**Bacillus subtilis efeB, Deferrochelatase [P39597]**

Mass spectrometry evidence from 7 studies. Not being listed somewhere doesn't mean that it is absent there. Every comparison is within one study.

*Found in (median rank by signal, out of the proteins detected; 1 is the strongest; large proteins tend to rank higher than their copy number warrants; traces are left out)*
cultured cells  rank 820 of 1700 (5 studies, 770 to 980)
pellicle biofilm  rank 1100 of 2500 (1 study)

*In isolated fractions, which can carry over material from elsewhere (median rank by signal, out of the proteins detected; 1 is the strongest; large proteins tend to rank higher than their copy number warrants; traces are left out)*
cultured cells, culture medium  rank 29 of 120 (1 study)

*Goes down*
20 h vs 8 h of biofilm growth — pellicle biofilm of Bacillus subtilis NCIB 3610 — 1.6x (n=3)